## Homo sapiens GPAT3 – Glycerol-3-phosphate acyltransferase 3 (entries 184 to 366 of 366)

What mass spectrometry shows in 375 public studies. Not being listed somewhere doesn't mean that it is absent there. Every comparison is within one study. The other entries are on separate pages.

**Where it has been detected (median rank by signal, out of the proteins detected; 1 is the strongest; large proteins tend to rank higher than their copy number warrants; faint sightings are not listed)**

* GSC456 glioblastoma stem cells | #4600 of 7000 (1 study)
* CD8+ CAR-T cells | #4500 of 6400 (1 study)
* BLM cells | #4900 of 7700 (1 study)
* giant cell tumor of bone cells | #4700 of 7000 (1 study)
* urothelial cells (Homo sapiens with BK polyomavirus) | #4900 of 7500 (1 study)
* foreskin fibroblasts | #4800 of 7200 (1 study)
* kidney endothelial cells | #5200 of 8500 (1 study)
* MCF7 cells | #5200 of 8200 (2 studies, 4700 to 5600)
* lung endothelial cells | #5300 of 8500 (1 study)
* liver metastasis | #4800 of 7000 (1 study)
* IMR-90 cells | #5300 of 8100 (1 study)
* KYSE-270 cells | #5300 of 8300 (1 study)
* SW1463 cells | #5500 of 8600 (1 study)
* CD4+ T cells | #5300 of 7700 (1 study)
* MDA-MB-468 cells | #6400 of 11000 (1 study)
* SW480 cells | #5800 of 8800 (2 studies, 5400 to 6300)
* cardiac endothelial cells | #5700 of 8400 (1 study)
* LS180 cells | #6500 of 11000 (1 study)
* lymphoma cell lines | #6100 of 9100 (1 study)
* brain endothelial cells | #5900 of 8500 (1 study)
* head and neck squamous cell carcinoma tumor | #6200 of 9200 (1 study)
* colorectal tumor | #6900 of 10000 (1 study)

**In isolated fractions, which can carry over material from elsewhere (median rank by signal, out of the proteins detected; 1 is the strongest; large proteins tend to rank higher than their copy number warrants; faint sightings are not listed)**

* HEK293T cells, REEP5-positive ER membrane vesicles | #340 of 3700 (1 study)
* HEK293T cells, SEC61b-positive ER membrane vesicles | #270 of 1700 (1 study)
* SUM159PT cells, lipid droplets | #170 of 620 (1 study)
* MIA PaCa-2 cells, cell surface | #400 of 1300 (1 study)
* adipocytes, mitochondria | #550 of 2000 (1 study)
* HCT116 cells, nucleus | #840 of 4700 (1 study)
* PNT2 cells, membranes | #750 of 3000 (1 study)
* SHEP21N cells, membranes | #950 of 3200 (1 study)
* A549 cells, early endosomes (Homo sapiens with Influenza A virus) | #1500 of 7400 (1 study)
* A549 cells, late endosomes (Homo sapiens with Influenza A virus) | #1700 of 7200 (1 study)

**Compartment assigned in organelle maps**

* endoplasmic reticulum | Flp-In 293 cells, HEK293 cells, SGBS adipocytes, CFBE41o- cells, A549 cells

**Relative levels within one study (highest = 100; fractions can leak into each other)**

* central nervous system cancer cell lines 100, endometrium cancer cell lines 75, pancreas cancer cell lines 67, skin cancer cell lines 65, down to autonomic ganglia cancer cell lines 21
* HCC1954 cells 100, HCC1937 cells 74, HCC1569 cells 67, MCF7 cells 35, down to HCC1187 cells 24
* HCC38 cells 100, HCC1143 cells 91, BT-20 cells 58, SUM149PT cells 53, down to T47D cells 18
* HCC2157 cells 100, MDA-MB-231 cells 90, HCC1937 cells 37, MDA-MB-468 cells 31, down to MDA-MB-453 cells 23
* HT-29 cells 100, induced pluripotent stem cells 10, RKO cells 6
* SU.86.86 cells 100, KYSE-270 cells 4
* PNT2 cells membranes 100, Caco-2 cells membranes 27
* HuH-1 cells 100, PLC/PRF/5 cells 61, HuH-6 cells 33, HepG2 cells 20, down to SNU-182 cells 1
* NCI-H2030 cells 100, SK-MEL-147 cells 77, SK-MEL-2 cells 44, K562 cells 31, down to MCF7 cells 7
* AsPC-1 cells 100, MIA PaCa-2 cells 65, PANC-1 cells 62, HPAC cells 56, down to SW1990 cells 43
* HuH-1 cells 100, PLC/PRF/5 cells 61, Huh-6 cells 33, HepG2 cells 20, down to SNU-182 cells 1
* fractions of HEK293T cells: REEP5-positive ER membrane vesicles 100, microsomes 8, whole 3
* fractions of HEK293T cells: SEC61b-positive ER membrane vesicles 100, microsomes 11, whole 4
* fractions of MDA-MB-231 cells: motile vesicles 100, blebbisomes 89, large extracellular vesicles 40, small extracellular vesicles 16

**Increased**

* ITM2B knockdown vs control [migrasomes purified from human 786-O renal carcinoma cells]: 2.1-fold (n=3)
* auranofin vs untreated control [human A375 melanoma cells]: 1.5-fold (n=3)
* riboflavin-deficient vs 1 µM riboflavin medium, 144 h [human A375 melanoma cells]: 3.1-fold (n=5)
* directed maturation protocol vs serum-free protocol [human pluripotent stem cell-derived cardiac organoids]: 2.1-fold (n=4)
* PCM554 vs control [human colon cancer epithelial cells in culture]: 2.7-fold (n=3)
* covalent PIN1 inhibitor CL41 vs DMSO [cultured human cells]: 2-fold (n=2)
* covalent PIN1 inhibitor CL71 vs DMSO [cultured human cells]: 1.9-fold (n=2)
* covalent PIN1 inhibitor CL74 vs DMSO [cultured human cells]: 1.7-fold (n=2)
* Torin plus ATR inhibitor vs Torin alone [cultured human cells (FamC set)]: 1.4-fold (n=4)
* Torin plus ATR inhibitor vs Torin alone [cultured human cells (FamB set)]: 1.5-fold (n=4)
* YRDC knockdown vs control knockdown, both in high threonine medium [human GSC456 glioblastoma stem cells]: 2.3-fold (n=4)
* BRG1 knockout after 8 months vs early time point [human HCT116 colorectal cancer cells]: 1.8-fold (n=2)
* auranofin vs untreated control [human HCT116 colorectal carcinoma cells]: 1.9-fold (n=3)
* auxin-induced UPF1 depletion (24 h) vs DMSO [human HCT116 cells with auxin-inducible degron-tagged UPF1]: 1.7-fold (n=4)
* PRMT6 knockout vs none, both in JMJD5 knockout cells [human HepG2 cells]: 1.7-fold (n=3)
* PSTK knockout vs wild type [human HT-1080 cells]: 1.9-fold (n=5)
* PSTK knockout vs wild type, both treated with BSO [human HT-1080 cells]: 1.5-fold (n=5)
* PHD2 and GSTP1 double knockout vs control [human HT29 colorectal cancer cells]: 1.5-fold (n=3)
* 50 µM mitragynine (24 h) vs DMSO vehicle [human HT-29 colorectal adenocarcinoma cells]: 1.8-fold (n=5)
* 10 mM FAC with copper vs untreated [human Huh7 hepatoma cells]: 2-fold (n=4)
* replicative senescent vs proliferative [NP-40-insoluble fraction of human IMR90 lung fibroblasts]: quantified only in Senescent (n=4)
* replicative senescent vs proliferative, both ATP-supplemented [NP-40-insoluble fraction of human IMR90 lung fibroblasts]: 2.2-fold (n=4)
* replicative senescent vs proliferative [NP-40-soluble fraction of human IMR90 lung fibroblasts]: 2.5-fold (n=4)
* replicative senescent vs proliferative, both ATP-supplemented [NP-40-soluble fraction of human IMR90 lung fibroblasts]: 2-fold (n=4)
* replicative senescent vs proliferative [total lysate of human IMR90 lung fibroblasts]: quantified only in Senescent (n=4)
* Inflachromene (5 days) vs untreated [proliferative early-passage human IMR90 lung fibroblasts]: 1.6-fold (n=3)
* DMAG-17 (3 days) vs untreated [proliferative early-passage human IMR90 lung fibroblasts]: 2.5-fold (n=3)
* hydrogen peroxide (2 h, lysed 24 h later) vs untreated [proliferative early-passage human IMR90 lung fibroblasts]: 3.6-fold (n=3)
* replicative senescent vs proliferative cells [human IMR90 lung fibroblasts]: 1.5-fold (n=4)
* replicative senescence vs proliferative cells [human IMR90 lung fibroblasts]: 1.6-fold (n=4)
* replicative senescence vs proliferative [human IMR90 lung fibroblasts]: 2.1-fold (n=4)
* replicative senescence vs proliferative, both treated with 8 uM Bortezomib for 4 h [human IMR90 lung fibroblasts]: 2.1-fold (n=4)
* induced hepatocytes vs iPSCs, both control [induced hepatocytes differentiated from human iPSCs in culture vs human induced pluripotent stem cells]: 2-fold (n=5)
* basal-out suspension culture vs Matrigel culture, both in differentiation medium for 6 days [human jejunal enteroids derived from adult stem cells]: 8.3-fold (n=4)
* apical-out suspension culture vs Matrigel culture, both in differentiation medium for 6 days [human jejunal enteroids derived from adult stem cells]: 37-fold (n=4)
* erdafitinib-resistant vs parental [human JMSU1 bladder cancer cells]: 1.9-fold (n=3)
* chronic BRAF-inhibitor resistant vs parental, both DMSO-treated [human K029A melanoma cells]: 2.9-fold (n=3)
* PMA vs untreated, in SNORD91A-inactivated cells [human K562 cells with SNORD91A gene inactivated]: quantified only in SNORD91A KO PMA (n=4)
* CDS2 knockout vs control sgRNA [human K562 leukemia cells]: 2.1-fold (n=4)
* compound T (48 h) vs DMSO [human LNCaP cells]: quantified only in LNCaP T (n=3)
* CL1-5 cell line vs CL1-0 cell line [membrane proteins from human lung adenocarcinoma cell lines]: 26-fold (n=3)
* M1 macrophages vs monocytes [monocyte-derived myeloid cells from healthy human blood donors vs monocytes from healthy human blood donors]: 2.1-fold (n=3)
* Melbourne Medium vs conventional DMEM, both in 2D culture [human MDA-MB-231 breast cancer cells]: 1.7-fold (n=4)
* interleukin-4 (M2a polarisation) vs M-CSF-only control [surface proteins of human monocyte-derived macrophages differentiated in culture from CD14+ blood monocytes]: 6.6-fold (n=2)
* doxycycline-induced CDS2 knockout vs DMSO vehicle [human OMM2.5 uveal melanoma cells expressing Cas9 with a doxycycline-inducible CDS2 sgRNA]: 1.7-fold (n=3)
* PC3 prostate cancer cells vs benign RWPE-1 cells, both in MEM [human PC3 prostate cancer cells vs human RWPE-1 benign prostate epithelial cells]: quantified only in PC3 (n=3)
* 12 h after enzymatic dissociation vs undissociated monolayer [human induced pluripotent stem cell-derived retinal pigment epithelium monolayers]: 1.7-fold (n=3)
* CTCF degradation by IAA (24 h) vs untreated [human SEM B-cell acute lymphoblastic leukemia cells carrying an auxin-inducible degron on CTCF]: 1.7-fold (n=3)
* CTCF degradation by IAA (48 h) vs untreated [human SEM B-cell acute lymphoblastic leukemia cells carrying an auxin-inducible degron on CTCF]: 1.9-fold (n=3)
* rosiglitazone vs DMSO (4 days) [in vitro differentiated human SGBS adipocytes]: 3.5-fold (n=4)
* 10 µM TBBPS vs DMSO (4 days) [in vitro differentiated human SGBS adipocytes]: 2.6-fold (n=4)
* rosiglitazone vs DMSO (8 days) [in vitro differentiated human SGBS adipocytes]: 5.6-fold (n=3)
* 10 µM TBBPS vs DMSO (8 days) [in vitro differentiated human SGBS adipocytes]: 2.8-fold (n=4)
* 10 µM TCBPS vs DMSO (8 days) [in vitro differentiated human SGBS adipocytes]: 1.7-fold (n=4)
* CDS2 knockout vs control sgRNA [human SK-MEL-2 melanoma cells]: 2.1-fold (n=4)
* hypoxia vs normoxia, both at pH 6.4 [human SW1222 colorectal cancer cells]: 2.8-fold (n=3)
* acidic pH 6.4 vs pH 7.4, both in hypoxia [human SW1222 colorectal cancer cells]: 2.6-fold (n=3)
* SW620 vs SW480 cells [human SW620 colorectal adenocarcinoma cells vs human SW480 colorectal adenocarcinoma cells]: 1.9-fold (n=3)
* BAP1 overexpression vs control [trophoblast organoids derived from human trophoblast stem cells]: 1.6-fold (n=3)
* temozolomide for 21 days vs untreated [human U251 glioblastoma cells under continuous temozolomide treatment]: 1.7-fold (n=5)
* CPSF6 knockdown vs non-silencing control, both at 32 °C [human U-2 OS osteosarcoma cells]: 1.6-fold (n=4)
* EL133 vs DMSO [human U2OS cells]: 1.7-fold (n=4)
* Bardoxolone vs DMSO [human U2OS cells]: 1.7-fold (n=4)
* laminar shear stress vs static [human umbilical vein endothelial cells (HUVEC) cultured under flow or static conditions]: 2.6-fold (n=4)
* laminar vs oscillatory shear stress [human umbilical vein endothelial cells (HUVEC) cultured under flow or static conditions]: 2.5-fold (n=4)
* TBXT-inhibiting DARPin D4 vs control DARPin E3_5, both with non-targeting sgRNA [human UM-Chor1 chordoma cells expressing Cas9]: 1.6-fold (n=3)
* TBXT-inhibiting DARPin D4 vs control DARPin E3_5, both with IGFBP3 knockout [human UM-Chor1 chordoma cells expressing Cas9]: 1.6-fold (n=3)
* 100 mM ethanol for 48 h vs untreated [human VL-17A cells (HepG2 derivative overexpressing alcohol dehydrogenase and CYP2E1)]: 1.9-fold (n=5)

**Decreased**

* PIM3 overexpression vs empty vector control [stably transduced human cultured cells]: 2-fold (n=3)
* Torin vs DMSO [cultured human cells (FamC set)]: 1.8-fold (n=4)
* Torin vs DMSO [cultured human cells (FamB set)]: 1.5-fold (n=4)
* embryoid bodies vs iPSCs [embryoid bodies differentiated from human hi12 iPSCs vs human hi12 induced pluripotent stem cells]: 2.2-fold (n=3)
* Barrett's esophagus vs normal esophagus [esophageal biopsies from humans]: 1.9-fold (n=5)
* NUP58 hypomorphic mutant clones vs empty vector control, both early passage [human HAP1 cells]: 1.4-fold (n=3)
* gefitinib-resistant HCC827/GR vs parental HCC827 [human HCC827 lung adenocarcinoma cells]: 3.8-fold (n=3)
* NCGC-6782 (1 µM, 24 h) vs DMSO [human HT-1080 cells]: 1.7-fold (n=4)
* ionizing radiation-induced senescence vs proliferating cells [human hTERT RPE-1 retinal pigment epithelial cells]: 2.3-fold (n=4)
* ulcer edge vs paired non-involved tissue [ileal biopsies from patients with Crohn's disease]: 2.1-fold (n=8)
* imatinib-resistant ImR vs parental K562, both drug-free [human K562 chronic myeloid leukemia cells and their imatinib-resistant derivative ImR]: 1.7-fold (n=4)
* large cell neuroendocrine carcinoma vs adenocarcinoma [early-stage non-small cell lung cancer tumours]: 1.5-fold (n=10)
* long-term estrogen-deprived (LTED) vs parental, both serum-starved and unstimulated [human MCF7 breast cancer cells]: 1.8-fold (n=3)
* tamoxifen-resistant (TAMR) cells with 4-hydroxytamoxifen vs parental cells in normal medium [human MCF7 breast cancer cells]: quantified only in parental (n=3)
* cisplatin-resistant vs cisplatin-sensitive [human MDA-MB-231 triple-negative breast cancer cells]: 1.7-fold (n=3)
* cisplatin-resistant vs cisplatin-sensitive [human MDA-MB-231 triple-negative breast cancer cells]: 2-fold (n=3)
* palbociclib (7 days) vs DMSO, in serum-containing medium [human MDA-MB-231 breast cancer cells]: 2.1-fold (n=2)
* palbociclib (7 days) vs DMSO, serum-free medium for the last 24 h [human MDA-MB-231 breast cancer cells]: 1.7-fold (n=3)
* IGF1 supplementation vs none, day 8 of differentiation [primary human myotubes differentiated in culture from skeletal muscle myoblasts in serum-free medium]: 1.7-fold (n=4)
* RMC-7977 (168 h) vs DMSO [human PANC-1 pancreatic cancer cells]: 2-fold (n=3)
* sotorasib (5 days) vs DMSO [human pancreatic ductal adenocarcinoma cells]: 4.5-fold (n=3)
* interleukin-6 plus diclofenac vs interleukin-6 alone (6 h) [primary human hepatocytes in culture]: 2.7-fold (n=3)
* day 8 vs day 0 of neuronal induction, 2D culture [human ReNcell neural stem cells differentiated into neurons]: 2.2-fold (n=2)
* day 18 vs day 0 of neuronal induction, 2D culture [human ReNcell neural stem cells differentiated into neurons]: 3.3-fold (n=2)
* 500 nM decitabine vs untreated [human SKOV3-IP1 ovarian cancer cells]: 2.5-fold (n=3)

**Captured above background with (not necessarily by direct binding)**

* wild-type envelope pull-down vs control pull-down [anti-FLAG pull-downs from human HaCaT keratinocytes expressing FLAG-tagged dengue virus envelope protein]: 3.6-fold (n=3)
* SLC6A8 wild-type pull-down vs GFP alone [Strep-Tactin pull-downs from human HEK293 Jump-In cells expressing Strep-HA tagged bait]: quantified only in SLC6A8 WT (n=2)
* split BirA* at lipid droplet-mitochondria contacts vs untransduced cells [streptavidin pull-downs from human HepG2 cells]: quantified only in split BirA* (n=4)
* E273T envelope pull-down vs control pull-down [anti-FLAG pull-downs from human Huh7 cells expressing FLAG-tagged dengue virus envelope protein]: 8.2-fold (n=3)
* mEGFP-SEC22B pull-down vs mEGFP alone pull-down [GFP-Trap pull-downs from lentivirally transduced human HUVECs]: quantified only in SEC22B-GFP (n=3)
* Flag-UBL3 pull-down vs Flag-UBL3 C113/114A mutant pull-down [anti-FLAG pull-downs from human MDA-MB-231 cells]: 5.3-fold (n=3)
* 673A-MA probe pull-down vs DMSO no-probe control [streptavidin pull-downs from human cells with doxycycline-induced NRAS Q61R expression after 14 days of senescence induction]: 9.3-fold (n=4)
* Env BioID vs negative control [BioID proximity-labelled proteins from human T-REx HEK293 cells]: 8.9-fold (n=4)
* NS2A BioID vs negative control [BioID proximity-labelled proteins from human T-REx HEK293 cells]: 47-fold (n=3)
* NS2B BioID vs negative control [BioID proximity-labelled proteins from human T-REx HEK293 cells]: 32-fold (n=4)
* NS4A BioID vs negative control [BioID proximity-labelled proteins from human T-REx HEK293 cells]: 70-fold (n=4)
* NS4B BioID vs negative control [BioID proximity-labelled proteins from human T-REx HEK293 cells]: 49-fold (n=4)

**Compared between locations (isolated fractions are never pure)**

* membrane/organelle fraction vs cytosol, resting cells [Homo sapiens CD4+ T cells]: 6.6-fold higher (n=3)
* immortalized HCMEC/D3 cells vs primary HBMVEC [Homo sapiens]: 9.2-fold lower (n=3)
* HCT116 vs HCT15 cells, both with BSA vehicle [Homo sapiens]: 3.4-fold higher (n=6)
* microsomes vs cell lysate [human HEK293T cells expressing cleavable epitope-tagged REEP5]: 2.5-fold higher (n=3)
* microsomes vs cell lysate [human HEK293T cells expressing cleavable epitope-tagged SEC61b]: 2.3-fold higher (n=3)
* HepG2 cells vs PH5CH hepatocytes [Homo sapiens]: 5-fold higher (n=3)
* HT-29 cells vs iPSCs [Homo sapiens]: 10-fold higher (n=3)
* low-density vs normal-density neutrophils, both from G-CSF-treated donors [Homo sapiens]: 3.2-fold lower (n=6)
* low-density vs normal-density neutrophils, both after surgery [Homo sapiens]: 3.9-fold lower (n=4)
* MoVes vs small EVs [extracellular vesicles from human MDA-MB-231 breast cancer cells]: 6.4-fold higher (n=3)

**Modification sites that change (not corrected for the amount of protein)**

* K293 acetylation (Q53EU6): MS-275 (3 µM, 24 h) vs untreated [human HAP1 cells]: 1.5-fold higher (n=3)
* S68 phosphorylation (Q53EU6): RICTOR shRNA vs scrambled shRNA, both not irradiated [human ACHN kidney cancer cells with RICTOR shRNA vs human ACHN kidney cancer cells with scrambled shRNA]: 1.9-fold higher (n=4)
* S68 phosphorylation (Q53EU6): 10% serum (10 min) vs untreated [human HaCaT cells]: 4.8-fold higher (n=4)
* S68 phosphorylation (Q53EU6): Salmonella infection (30 min) vs uninfected [human HCT116 cells]: 2-fold higher (n=3)
* S68 phosphorylation (Q53EU6): Salmonella infection (2 h) vs uninfected [human HCT116 cells]: 2.7-fold higher (n=3)
* S68 phosphorylation (Q53EU6): advanced heart failure vs non-failing control [left ventricle myocardium of adult humans]: 3.2-fold higher (n=8)
* S68 phosphorylation (Q53EU6): overnight delay vs direct processing, both snap-frozen [mononuclear cells from acute myeloid leukemia patient blood, snap-frozen]: 6.2-fold higher (n=2)
* S68 phosphorylation (Q53EU6): PIM3 overexpression vs control [human liver cancer cells]: 1.8-fold lower (n=3)
* S68 phosphorylation (Q53EU6): MRTX1257 (24 h) vs DMSO [human MIA PaCa-2 pancreatic cancer cells]: 1.5-fold higher (n=4)
* S68 phosphorylation (Q53EU6): 10% serum (10 min) vs untreated [human ML-1 cells]: 2.5-fold higher (n=4)
* S68 phosphorylation (Q53EU6): cisplatin for 24 h vs untreated, V5 control cells [human OVCAR5 ovarian cancer cells]: 1.9-fold lower (n=4)
* S68 phosphorylation (Q53EU6): cisplatin for 24 h vs untreated, V5-CT45 cells [human OVCAR5 ovarian cancer cells]: 3.1-fold lower (n=4)
* S68 phosphorylation (Q53EU6): USP7 inhibitor (2 h) vs untreated [human retinal pigment epithelial cells]: 2.3-fold lower (n=3)
* S68 phosphorylation (Q53EU6): USP7 inhibitor (4 h) vs untreated [human retinal pigment epithelial cells]: 2.3-fold lower (n=2)
* S68 phosphorylation (Q53EU6): DYRK1A(WT)-SFB overexpression vs parental [human RPE-1 retinal pigment epithelial cells]: 1.6-fold lower (n=4)
* S68 phosphorylation (Q53EU6): kinase-dead DYRK1A(K188R)-SFB vs wild-type DYRK1A-SFB overexpression [human RPE-1 retinal pigment epithelial cells]: 2-fold higher (n=4)
* S77 phosphorylation (Q53EU6): hydrocortisone (2.75 µM, 48 h) vs vehicle [human H1944 lung adenocarcinoma cells grown after hormone deprivation]: 2.6-fold lower (n=3)
* S77 phosphorylation (Q53EU6): MRTX1257 (24 h) vs DMSO [human NCI-H358 lung cancer cells]: 1.4-fold lower (n=4)
* S77 phosphorylation (Q53EU6): 10% serum (10 min) vs untreated [human ML-1 cells]: 1.7-fold lower (n=4)
* S77 phosphorylation (Q53EU6): DYRK1B-SFB overexpression (doxycycline, 36 h) vs DYRK1B control line [human RPE1 epithelial cells]: 1.3-fold lower (n=2)
* S77 phosphorylation (Q53EU6): kinase-dead DYRK1A(K188R)-SFB vs wild-type DYRK1A-SFB overexpression [human RPE-1 retinal pigment epithelial cells]: 2.3-fold higher (n=4)